== CTHT_0028030, serine--tRNA ligase, Chaetomium thermophilum [G0S7G2] ==

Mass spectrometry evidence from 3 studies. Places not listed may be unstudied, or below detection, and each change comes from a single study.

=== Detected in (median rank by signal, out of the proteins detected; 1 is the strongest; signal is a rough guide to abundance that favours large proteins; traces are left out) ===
• mycelium: #260 of 3700 (1 study)
• cultured cells: #510 of 5000 (1 study)

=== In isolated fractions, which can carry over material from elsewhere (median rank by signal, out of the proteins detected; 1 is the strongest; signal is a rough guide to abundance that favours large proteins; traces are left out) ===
• cultured cells, high-molecular-weight SEC fractions: #650 of 3000 (1 study)